Title: T12H20.10 (Phosphoenolpyruvate carboxylase family protein) in Arabidopsis thaliana

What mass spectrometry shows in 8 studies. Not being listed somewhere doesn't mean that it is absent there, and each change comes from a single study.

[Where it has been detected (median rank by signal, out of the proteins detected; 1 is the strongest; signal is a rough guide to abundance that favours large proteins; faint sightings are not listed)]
* seed | no. 470 of 7800 (1 study)
* whole plant | no. 2600 of 10000 (1 study)
* mature pollen | no. 2000 of 3700 (1 study)
* seedling | no. 2100 of 3800 (3 studies, 1800 to 2300)

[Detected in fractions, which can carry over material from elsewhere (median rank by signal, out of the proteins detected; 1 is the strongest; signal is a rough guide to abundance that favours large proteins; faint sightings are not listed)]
* cell suspension culture, soluble fraction | no. 250 of 6000 (1 study)
* seed, monosomes | no. 1100 of 6300 (1 study)
* seed, polysomes | no. 1300 of 5300 (1 study)

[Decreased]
* imbibed (48 h) vs after-ripened seeds, monosomal fraction [seeds of Arabidopsis thaliana accession Cvi-0]: 5.4× (n=3)